Title: Epoxide hydrolase (ephx5) in Danio rerio

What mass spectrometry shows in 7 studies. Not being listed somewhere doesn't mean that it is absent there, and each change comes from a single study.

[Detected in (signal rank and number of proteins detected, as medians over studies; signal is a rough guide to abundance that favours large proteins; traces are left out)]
liver	#510 of 3000 (2 studies, 310 to 700)
testis	#340 of 1100 (1 study)
sperm	#860 of 4700 (1 study)
gut	#320 of 480 (1 study)
larval trunk	#3300 of 6800 (1 study)
embryo	#3700 of 7700 (1 study)
larva	#3600 of 6000 (1 study)